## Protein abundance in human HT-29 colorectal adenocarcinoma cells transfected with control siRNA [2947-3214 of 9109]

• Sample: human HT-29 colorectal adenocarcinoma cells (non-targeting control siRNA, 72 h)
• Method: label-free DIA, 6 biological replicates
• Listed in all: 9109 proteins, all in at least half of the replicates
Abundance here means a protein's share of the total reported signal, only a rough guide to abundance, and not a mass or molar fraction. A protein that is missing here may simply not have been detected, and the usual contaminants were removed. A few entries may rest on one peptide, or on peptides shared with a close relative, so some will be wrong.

| rank | symbol | protein | share (ppm) | found in |
| --- | --- | --- | --- | --- |
| 2947 | NAA40 | N-alpha-acetyltransferase 40 | 59 | 6/6 |
| 2948 | POLR2L | DNA-directed RNA polymerases I, II, and III subunit RPABC5 | 59 | 6/6 |
| 2949 | MAGOH | Protein mago nashi homolog | 59 | 6/6 |
| 2950 | LPP | Lipoma-preferred partner | 58 | 6/6 |
| 2951 | PDE12 | 2',5'-phosphodiesterase 12 | 58 | 6/6 |
| 2952 | EIF4E2 | Eukaryotic translation initiation factor 4E type 2 | 58 | 6/6 |
| 2953 | ARMC10 | Armadillo repeat-containing protein 10 | 58 | 6/6 |
| 2954 | PPIG | Peptidyl-prolyl cis-trans isomerase G | 58 | 6/6 |
| 2955 | ROMO1 | Reactive oxygen species modulator 1 | 58 | 6/6 |
| 2956 | CIP2A | Protein CIP2A | 58 | 6/6 |
| 2957 | NOP16 | Nucleolar protein 16 | 58 | 6/6 |
| 2958 | INTS7 | Integrator complex subunit 7 | 58 | 6/6 |
| 2959 | ANKHD1 | Ankyrin repeat and KH domain-containing protein 1 | 58 | 6/6 |
| 2960 | ZNF292 | Zinc finger protein 292 | 58 | 6/6 |
| 2961 | NDUFC2 | NADH dehydrogenase [ubiquinone] 1 subunit C2 | 58 | 6/6 |
| 2962 | COX17 | Cytochrome c oxidase copper chaperone | 58 | 6/6 |
| 2963 | AKT1S1 | Proline-rich AKT1 substrate 1 | 58 | 6/6 |
| 2964 | SLC16A3 | Monocarboxylate transporter 4 | 58 | 6/6 |
| 2965 | FPGT | Fucose-1-phosphate guanylyltransferase | 58 | 6/6 |
| 2966 | SYNJ2 | Synaptojanin-2 | 58 | 6/6 |
| 2967 | NDUFB7 | NADH dehydrogenase [ubiquinone] 1 beta subcomplex subunit 7 | 58 | 6/6 |
| 2968 | VAC14 | Protein VAC14 homolog | 58 | 6/6 |
| 2969 | CYP2S1 | Cytochrome P450 2S1 | 58 | 6/6 |
| 2970 | STAU2 | Double-stranded RNA-binding protein Staufen homolog 2 | 58 | 6/6 |
| 2971 | RCL1 | RNA 3'-terminal phosphate cyclase-like protein | 58 | 6/6 |
| 2972 | ABLIM1 | Actin-binding LIM protein 1 | 58 | 6/6 |
| 2973 | SMARCA1 | SWI/SNF-related matrix-associated actin-dependent regulator of chromatin subfamily A member 1 | 58 | 6/6 |
| 2974 | LACTB | Serine beta-lactamase-like protein LACTB, mitochondrial | 58 | 6/6 |
| 2975 | TMEM30A | Cell cycle control protein 50A | 58 | 6/6 |
| 2976 | TOE1 | Target of EGR1 protein 1 | 58 | 6/6 |
| 2977 | VMP1 | Vacuole membrane protein 1 | 58 | 6/6 |
| 2978 | PLOD2 | Procollagen-lysine,2-oxoglutarate 5-dioxygenase 2 | 58 | 6/6 |
| 2979 | HARS2 | Histidine--tRNA ligase, mitochondrial | 58 | 6/6 |
| 2980 | UBE2E2 | Ubiquitin-conjugating enzyme E2 E2 | 58 | 6/6 |
| 2981 | MRM3 | rRNA methyltransferase 3, mitochondrial | 58 | 6/6 |
| 2982 | IBA57 | Iron-sulfur cluster assembly factor IBA57, mitochondrial | 58 | 6/6 |
| 2983 | CBX4 | E3 SUMO-protein ligase CBX4 | 58 | 6/6 |
| 2984 | PAM16 | Mitochondrial import inner membrane translocase subunit TIM16 | 58 | 6/6 |
| 2985 | NOP10 | H/ACA ribonucleoprotein complex subunit 3 | 58 | 6/6 |
| 2986 | MINPP1 | Multiple inositol polyphosphate phosphatase 1 | 57 | 6/6 |
| 2987 | GTF3C2 | General transcription factor 3C polypeptide 2 | 57 | 6/6 |
| 2988 | SERF2 | Small EDRK-rich factor 2 | 57 | 6/6 |
| 2989 | NCOA5 | Nuclear receptor coactivator 5 | 57 | 6/6 |
| 2990 | ALDH1B1 | Aldehyde dehydrogenase X, mitochondrial | 57 | 6/6 |
| 2991 | TPX2 | Targeting protein for Xklp2 | 57 | 6/6 |
| 2992 | UNG | Uracil-DNA glycosylase | 57 | 6/6 |
| 2993 | ERGIC3 | Endoplasmic reticulum-Golgi intermediate compartment protein 3 | 57 | 6/6 |
| 2994 | UQCC2 | Ubiquinol-cytochrome c reductase complex assembly factor 2 | 57 | 6/6 |
| 2995 | DHRS4 | Dehydrogenase/reductase SDR family member 4 | 57 | 6/6 |
| 2996 | TMED2 | Transmembrane emp24 domain-containing protein 2 | 57 | 6/6 |
| 2997 | SKIC2 | Superkiller complex protein 2 | 57 | 6/6 |
| 2998 | ZNF185 | Zinc finger protein 185 | 57 | 6/6 |
| 2999 | MCAT | Malonyl-CoA-acyl carrier protein transacylase, mitochondrial | 57 | 6/6 |
| 3000 | C8orf82 | UPF0598 protein C8orf82 | 57 | 6/6 |
| 3001 | SCAF8 | SR-related and CTD-associated factor 8 | 57 | 6/6 |
| 3002 | CSNK2A2 | Casein kinase II subunit alpha' | 57 | 6/6 |
| 3003 | TLE1 | Transducin-like enhancer protein 1 | 57 | 6/6 |
| 3004 | ISY1 | Pre-mRNA-splicing factor ISY1 homolog | 57 | 6/6 |
| 3005 | SEH1L | Nucleoporin SEH1 | 57 | 6/6 |
| 3006 | ZNF444 | Zinc finger protein 444 | 57 | 6/6 |
| 3007 | RAB11FIP1 | Rab11 family-interacting protein 1 | 57 | 6/6 |
| 3008 | MUC5B | Mucin-5B | 57 | 6/6 |
| 3009 | ELP1 | Elongator complex protein 1 | 57 | 6/6 |
| 3010 | SCCPDH | Saccharopine dehydrogenase-like oxidoreductase | 57 | 6/6 |
| 3011 | BIRC6 | Dual E2 ubiquitin-conjugating enzyme/E3 ubiquitin-protein ligase BIRC6 | 57 | 6/6 |
| 3012 | COG3 | Conserved oligomeric Golgi complex subunit 3 | 57 | 6/6 |
| 3013 | EIF4EBP1 | Eukaryotic translation initiation factor 4E-binding protein 1 | 57 | 6/6 |
| 3014 | CENPV | Centromere protein V | 57 | 6/6 |
| 3015 | FNTA | Protein farnesyltransferase/geranylgeranyltransferase type-1 subunit alpha | 57 | 6/6 |
| 3016 | SLC39A7 | Zinc transporter SLC39A7 | 57 | 6/6 |
| 3017 | WRNIP1 | ATPase WRNIP1 | 57 | 6/6 |
| 3018 | OSBPL9 | Oxysterol-binding protein-related protein 9 | 57 | 6/6 |
| 3019 | ADISSP | Adipose-secreted signaling protein | 57 | 6/6 |
| 3020 | LUZP1 | Leucine zipper protein 1 | 57 | 6/6 |
| 3021 | ALDH6A1 | Methylmalonate-semialdehyde/malonate-semialdehyde dehydrogenase [acylating], mitochondrial | 56 | 6/6 |
| 3022 | PRKACB | cAMP-dependent protein kinase catalytic subunit beta | 56 | 6/6 |
| 3023 | DTD1 | D-aminoacyl-tRNA deacylase 1 | 56 | 6/6 |
| 3024 | SLC27A4 | Long-chain fatty acid transport protein 4 | 56 | 6/6 |
| 3025 | BRD2 | Bromodomain-containing protein 2 | 56 | 6/6 |
| 3026 | DNTTIP2 | Deoxynucleotidyltransferase terminal-interacting protein 2 | 56 | 6/6 |
| 3027 | PLEKHA6 | Pleckstrin homology domain-containing family A member 6 | 56 | 6/6 |
| 3028 | APP | Amyloid-beta precursor protein | 56 | 6/6 |
| 3029 | LARP7 | La-related protein 7 | 56 | 6/6 |
| 3030 | POLR2G | DNA-directed RNA polymerase II subunit RPB7 | 56 | 6/6 |
| 3031 | ACOT9 | Acyl-coenzyme A thioesterase 9, mitochondrial | 56 | 6/6 |
| 3032 | TRIP10 | Cdc42-interacting protein 4 | 56 | 6/6 |
| 3033 | SHOC2 | Leucine-rich repeat protein SHOC-2 | 56 | 6/6 |
| 3034 | MRPL34 | Large ribosomal subunit protein bL34m | 56 | 6/6 |
| 3035 | DPP7 | Dipeptidyl peptidase 2 | 56 | 6/6 |
| 3036 | POLR2C | DNA-directed RNA polymerase II subunit RPB3 | 56 | 6/6 |
| 3037 | TEX264 | Testis-expressed protein 264 | 56 | 6/6 |
| 3038 | PI4KA | Phosphatidylinositol 4-kinase alpha | 56 | 6/6 |
| 3039 | ZRANB2 | Zinc finger Ran-binding domain-containing protein 2 | 56 | 6/6 |
| 3040 | SLC25A12 | Electrogenic aspartate/glutamate antiporter SLC25A12, mitochondrial | 56 | 6/6 |
| 3041 | NOL4L | Nucleolar protein 4-like | 56 | 6/6 |
| 3042 | PPP2R1B | Serine/threonine-protein phosphatase 2A 65 kDa regulatory subunit A beta isoform | 56 | 6/6 |
| 3043 | WDR81 | WD repeat-containing protein 81 | 56 | 6/6 |
| 3044 | VCPIP1 | Deubiquitinating protein VCPIP1 | 56 | 6/6 |
| 3045 | NOL10 | Nucleolar protein 10 | 56 | 6/6 |
| 3046 | RABGGTB | Geranylgeranyl transferase type-2 subunit beta | 56 | 6/6 |
| 3047 | RANBP3 | Ran-binding protein 3 | 56 | 6/6 |
| 3048 | HIP1R | Huntingtin-interacting protein 1-related protein | 56 | 6/6 |
| 3049 | NFS1 | Cysteine desulfurase | 56 | 6/6 |
| 3050 | SHC1 | SHC-transforming protein 1 | 56 | 6/6 |
| 3051 | CDK9 | Cyclin-dependent kinase 9 | 56 | 6/6 |
| 3052 | LIPE | Hormone-sensitive lipase | 56 | 6/6 |
| 3053 | GALK1 | Galactokinase | 56 | 6/6 |
| 3054 | NRBP1 | Nuclear receptor-binding protein | 56 | 6/6 |
| 3055 | SPAG9 | C-Jun-amino-terminal kinase-interacting protein 4 | 56 | 6/6 |
| 3056 | NDUFB6 | NADH dehydrogenase [ubiquinone] 1 beta subcomplex subunit 6 | 56 | 6/6 |
| 3057 | IWS1 | Protein IWS1 homolog | 56 | 6/6 |
| 3058 | PDZRN3 | E3 ubiquitin-protein ligase PDZRN3 | 56 | 6/6 |
| 3059 | PATL1 | Protein PAT1 homolog 1 | 56 | 6/6 |
| 3060 | DST | Dystonin | 56 | 6/6 |
| 3061 | MRPL55 | Large ribosomal subunit protein mL55 | 56 | 6/6 |
| 3062 | TSR1 | Pre-rRNA-processing protein TSR1 homolog | 55 | 6/6 |
| 3063 | TRNT1 | CCA tRNA nucleotidyltransferase 1, mitochondrial | 55 | 6/6 |
| 3064 | SNX4 | Sorting nexin-4 | 55 | 6/6 |
| 3065 | AKAP9 | A-kinase anchor protein 9 | 55 | 6/6 |
| 3066 | UBE2H | Ubiquitin-conjugating enzyme E2 H | 55 | 6/6 |
| 3067 | VPS4A | Vacuolar protein sorting-associated protein 4A | 55 | 6/6 |
| 3068 | EED | Polycomb protein EED | 55 | 6/6 |
| 3069 | C8orf33 | UPF0488 protein C8orf33 | 55 | 6/6 |
| 3070 | DDX24 | ATP-dependent RNA helicase DDX24 | 55 | 6/6 |
| 3071 | URB2 | Unhealthy ribosome biogenesis protein 2 homolog | 55 | 6/6 |
| 3072 | WDR82 | WD repeat-containing protein 82 | 55 | 6/6 |
| 3073 | SPHK2 | Sphingosine kinase 2 | 55 | 6/6 |
| 3074 | INPP5D | Phosphatidylinositol 3,4,5-trisphosphate 5-phosphatase 1 | 55 | 6/6 |
| 3075 | OCRL | Inositol polyphosphate 5-phosphatase OCRL | 55 | 6/6 |
| 3076 | KIF2C | Kinesin-like protein KIF2C | 55 | 6/6 |
| 3077 | IMP4 | U3 small nucleolar ribonucleoprotein protein IMP4 | 55 | 6/6 |
| 3078 | GRB14 | Growth factor receptor-bound protein 14 | 55 | 6/6 |
| 3079 | IPO8 | Importin-8 | 55 | 6/6 |
| 3080 | ATP6V1D | V-type proton ATPase subunit D | 55 | 6/6 |
| 3081 | NDUFAF7 | Protein arginine methyltransferase NDUFAF7, mitochondrial | 55 | 6/6 |
| 3082 | LIN7C | Protein lin-7 homolog C | 55 | 6/6 |
| 3083 | EFR3B | Protein EFR3 homolog B | 55 | 4/6 |
| 3084 | CRYBG2 | Beta/gamma crystallin domain-containing protein 2 | 55 | 6/6 |
| 3085 | RPS6KA4 | Ribosomal protein S6 kinase alpha-4 | 55 | 6/6 |
| 3086 | RBM7 | RNA-binding protein 7 | 55 | 6/6 |
| 3087 | DCTN4 | Dynactin subunit 4 | 55 | 6/6 |
| 3088 | MRPS18B | Small ribosomal subunit protein mS40 | 55 | 6/6 |
| 3089 | CTR9 | RNA polymerase-associated protein CTR9 homolog | 55 | 6/6 |
| 3090 | ANAPC7 | Anaphase-promoting complex subunit 7 | 54 | 6/6 |
| 3091 | SMAP | Small acidic protein | 54 | 6/6 |
| 3092 | GALNT7 | N-acetylgalactosaminyltransferase 7 | 54 | 6/6 |
| 3093 | AGPAT2 | 1-acyl-sn-glycerol-3-phosphate acyltransferase beta | 54 | 6/6 |
| 3094 | CA12 | Carbonic anhydrase 12 | 54 | 6/6 |
| 3095 | IGF2R | Cation-independent mannose-6-phosphate receptor | 54 | 6/6 |
| 3096 | DNAAF10 | Dynein axonemal assembly factor 10 | 54 | 6/6 |
| 3097 | NADSYN1 | Glutamine-dependent NAD(+) synthetase | 54 | 6/6 |
| 3098 | TBK1 | Serine/threonine-protein kinase TBK1 | 54 | 6/6 |
| 3099 | TRIP12 | E3 ubiquitin-protein ligase TRIP12 | 54 | 6/6 |
| 3100 | TRIR | Telomerase RNA component interacting RNase | 54 | 6/6 |
| 3101 | NSUN5 | 28S rRNA (cytosine-C(5))-methyltransferase | 54 | 6/6 |
| 3102 | FAT1 | Protocadherin Fat 1 | 54 | 6/6 |
| 3103 | RCC1L | RCC1-like G exchanging factor-like protein | 54 | 6/6 |
| 3104 | CBFB | Core-binding factor subunit beta | 54 | 6/6 |
| 3105 | PIN1 | Peptidyl-prolyl cis-trans isomerase NIMA-interacting 1 | 54 | 6/6 |
| 3106 | AKAP1 | A-kinase anchor protein 1, mitochondrial | 54 | 6/6 |
| 3107 | NF2 | Merlin | 54 | 6/6 |
| 3108 | PIGW | Glucosaminyl-phosphatidylinositol-acyltransferase PIGW | 54 | 6/6 |
| 3109 | PARP9 | Protein mono-ADP-ribosyltransferase PARP9 | 54 | 6/6 |
| 3110 | FNDC3A | Fibronectin type-III domain-containing protein 3A | 54 | 6/6 |
| 3111 | PPAN | Suppressor of SWI4 1 homolog | 54 | 6/6 |
| 3112 | SRSF5 | Serine/arginine-rich splicing factor 5 | 54 | 6/6 |
| 3113 | AK4 | Adenylate kinase 4, mitochondrial | 54 | 6/6 |
| 3114 | PHC2 | Polyhomeotic-like protein 2 | 54 | 6/6 |
| 3115 | ENDOG | Endonuclease G, mitochondrial | 54 | 6/6 |
| 3116 | TXLNG | Gamma-taxilin | 54 | 6/6 |
| 3117 | NHERF2 | Na(+)/H(+) exchange regulatory cofactor NHE-RF2 | 54 | 6/6 |
| 3118 | HSBP1 | Heat shock factor-binding protein 1 | 54 | 6/6 |
| 3119 | SCO1 | Protein SCO1 homolog, mitochondrial | 54 | 6/6 |
| 3120 | PDPR | Pyruvate dehydrogenase phosphatase regulatory subunit, mitochondrial | 54 | 6/6 |
| 3121 | ACOT1 | Acyl-coenzyme A thioesterase 1 | 54 | 6/6 |
| 3122 | MRPL53 | Large ribosomal subunit protein mL53 | 54 | 6/6 |
| 3123 | CLPP | ATP-dependent Clp protease proteolytic subunit, mitochondrial | 54 | 6/6 |
| 3124 | NFU1 | NFU1 iron-sulfur cluster scaffold homolog, mitochondrial | 54 | 6/6 |
| 3125 | PTP4A2 | Protein tyrosine phosphatase type IVA 2 | 54 | 6/6 |
| 3126 | PAXX | Protein PAXX | 54 | 6/6 |
| 3127 | EEFSEC | Selenocysteine-specific elongation factor | 54 | 6/6 |
| 3128 | GLT8D1 | Glycosyltransferase 8 domain-containing protein 1 | 54 | 6/6 |
| 3129 | RTF2 | Replication termination factor 2 | 54 | 6/6 |
| 3130 | MFAP1 | Microfibrillar-associated protein 1 | 54 | 6/6 |
| 3131 | PPP1R8 | Nuclear inhibitor of protein phosphatase 1 | 53 | 6/6 |
| 3132 | OSGEP | tRNA N6-adenosine threonylcarbamoyltransferase | 53 | 6/6 |
| 3133 | CEMIP2 | Cell surface hyaluronidase CEMIP2 | 53 | 6/6 |
| 3134 | GOLGB1 | Golgin subfamily B member 1 | 53 | 6/6 |
| 3135 | MTMR2 | Phosphatidylinositol-3,5-bisphosphate 3-phosphatase MTMR2 | 53 | 6/6 |
| 3136 | NQO2 | Ribosyldihydronicotinamide dehydrogenase [quinone] | 53 | 6/6 |
| 3137 | ARID1A | AT-rich interactive domain-containing protein 1A | 53 | 6/6 |
| 3138 | MYOF | Myoferlin | 53 | 6/6 |
| 3139 | TMEM70 | Transmembrane protein 70, mitochondrial | 53 | 6/6 |
| 3140 | ZNF622 | Cytoplasmic 60S subunit biogenesis factor ZNF622 | 53 | 6/6 |
| 3141 | RBM34 | RNA-binding protein 34 | 53 | 6/6 |
| 3142 | CBX1 | Chromobox protein homolog 1 | 53 | 6/6 |
| 3143 | ARRDC1 | Arrestin domain-containing protein 1 | 53 | 6/6 |
| 3144 | THNSL1 | Threonine synthase-like 1 | 53 | 6/6 |
| 3145 | UBE2C | Ubiquitin-conjugating enzyme E2 C | 53 | 6/6 |
| 3146 | ISCU | Iron-sulfur cluster assembly enzyme ISCU | 53 | 6/6 |
| 3147 | CIAO2A | Cytosolic iron-sulfur assembly component 2A | 53 | 6/6 |
| 3148 | NR2F2 | COUP transcription factor 2 | 53 | 6/6 |
| 3149 | RBM4 | RNA-binding protein 4 | 53 | 6/6 |
| 3150 | APLP2 | Amyloid beta precursor like protein 2 | 53 | 6/6 |
| 3151 | PXN | Paxillin | 53 | 6/6 |
| 3152 | KIF1B | Kinesin-like protein KIF1B | 53 | 6/6 |
| 3153 | POLR1A | DNA-directed RNA polymerase I subunit RPA1 | 53 | 6/6 |
| 3154 | DMAP1 | DNA methyltransferase 1-associated protein 1 | 53 | 6/6 |
| 3155 | RPS6KA2 | Ribosomal protein S6 kinase alpha-2 | 53 | 6/6 |
| 3156 | PIK3CA | Phosphatidylinositol 4,5-bisphosphate 3-kinase catalytic subunit alpha isoform | 53 | 6/6 |
| 3157 | CUL4B | Cullin-4B | 53 | 6/6 |
| 3158 | PM20D2 | Xaa-Arg dipeptidase | 53 | 6/6 |
| 3159 | ACAD8 | Isobutyryl-CoA dehydrogenase, mitochondrial | 53 | 6/6 |
| 3160 | POLR2E | DNA-directed RNA polymerases I, II, and III subunit RPABC1 | 53 | 6/6 |
| 3161 | GBP2 | Guanylate-binding protein 2 | 53 | 6/6 |
| 3162 | DNAJC19 | Mitochondrial import inner membrane translocase subunit TIM14 | 53 | 6/6 |
| 3163 | ATP6V0C | V-type proton ATPase 16 kDa proteolipid subunit c | 53 | 6/6 |
| 3164 | POLR2H | DNA-directed RNA polymerases I, II, and III subunit RPABC3 | 53 | 6/6 |
| 3165 | ZFP36L2 | mRNA decay activator protein ZFP36L2 | 53 | 6/6 |
| 3166 | CDC42BPA | Serine/threonine-protein kinase MRCK alpha | 52 | 6/6 |
| 3167 | SFT2D3 | Vesicle transport protein SFT2C | 52 | 6/6 |
| 3168 | ZDHHC20 | Palmitoyltransferase ZDHHC20 | 52 | 6/6 |
| 3169 | CHMP4C | Charged multivesicular body protein 4c | 52 | 6/6 |
| 3170 | GAK | Cyclin-G-associated kinase | 52 | 6/6 |
| 3171 | TXNDC9 | Thioredoxin domain-containing protein 9 | 52 | 6/6 |
| 3172 | RBBP5 | Retinoblastoma-binding protein 5 | 52 | 6/6 |
| 3173 | RIF1 | Telomere-associated protein RIF1 | 52 | 6/6 |
| 3174 | UNC119B | Protein unc-119 homolog B | 52 | 6/6 |
| 3175 | DRAP1 | Dr1-associated corepressor | 52 | 6/6 |
| 3176 | POGLUT3 | Protein O-glucosyltransferase 3 | 52 | 6/6 |
| 3177 | MAEA | E3 ubiquitin-protein transferase MAEA | 52 | 6/6 |
| 3178 | CLIC3 | Chloride intracellular channel protein 3 | 52 | 6/6 |
| 3179 | ITGA1 | Integrin alpha-1 | 52 | 6/6 |
| 3180 | AGO2 | Protein argonaute-2 | 52 | 6/6 |
| 3181 | ADRM1 | Proteasomal ubiquitin receptor ADRM1 | 52 | 6/6 |
| 3182 | TRMT61A | tRNA (adenine(58)-N(1))-methyltransferase catalytic subunit TRMT61A | 52 | 6/6 |
| 3183 | MT-ND1 | NADH-ubiquinone oxidoreductase chain 1 | 52 | 6/6 |
| 3184 | AFG2A | ATPase family gene 2 protein homolog A | 52 | 6/6 |
| 3185 | FKBP11 | Peptidyl-prolyl cis-trans isomerase FKBP11 | 52 | 6/6 |
| 3186 | H1-10 | Histone H1.10 | 52 | 6/6 |
| 3187 | HKDC1 | Hexokinase HKDC1 | 52 | 6/6 |
| 3188 | ANKFY1 | Rabankyrin-5 | 52 | 6/6 |
| 3189 | SAFB2 | Scaffold attachment factor B2 | 52 | 6/6 |
| 3190 | PLEKHA1 | Pleckstrin homology domain-containing family A member 1 | 52 | 6/6 |
| 3191 | PRP4K | Serine/threonine-protein kinase PRP4 homolog | 52 | 6/6 |
| 3192 | MGMT | Methylated-DNA--protein-cysteine methyltransferase | 52 | 6/6 |
| 3193 | QTRT2 | Queuine tRNA-ribosyltransferase accessory subunit 2 | 52 | 6/6 |
| 3194 | PPP1R2B | Protein phosphatase inhibitor 2 family member B | 52 | 6/6 |
| 3195 | RAB43 | Ras-related protein Rab-43 | 52 | 6/6 |
| 3196 | ALDH1L1 | Cytosolic 10-formyltetrahydrofolate dehydrogenase | 52 | 6/6 |
| 3197 | EEA1 | Early endosome antigen 1 | 52 | 6/6 |
| 3198 | ATP2C1 | Calcium-transporting ATPase type 2C member 1 | 52 | 6/6 |
| 3199 | PDHX | Pyruvate dehydrogenase protein X component, mitochondrial | 52 | 6/6 |
| 3200 | UAP1 | UDP-N-acetylhexosamine pyrophosphorylase | 52 | 6/6 |
| 3201 | HIGD1A | HIG1 domain family member 1A, mitochondrial | 52 | 6/6 |
| 3202 | ZNF706 | Zinc finger protein 706 | 52 | 6/6 |
| 3203 | TRAPPC1 | Trafficking protein particle complex subunit 1 | 52 | 6/6 |
| 3204 | HDAC6 | Protein deacetylase HDAC6 | 52 | 6/6 |
| 3205 | TBL1X | F-box-like/WD repeat-containing protein TBL1X | 52 | 6/6 |
| 3206 | NDUFB1 | NADH dehydrogenase [ubiquinone] 1 beta subcomplex subunit 1 | 51 | 6/6 |
| 3207 | HOOK1 | Protein Hook homolog 1 | 51 | 6/6 |
| 3208 | GCC2 | GRIP and coiled-coil domain-containing protein 2 | 51 | 6/6 |
| 3209 | EPS15L1 | Epidermal growth factor receptor substrate 15-like 1 | 51 | 6/6 |
| 3210 | NACC1 | Nucleus accumbens-associated protein 1 | 51 | 6/6 |
| 3211 | ELF1 | ETS-related transcription factor Elf-1 | 51 | 6/6 |
| 3212 | SORT1 | Sortilin | 51 | 6/6 |
| 3213 | TAX1BP3 | Tax1-binding protein 3 | 51 | 6/6 |
| 3214 | DUSP3 | Dual specificity protein phosphatase 3 | 51 | 6/6 |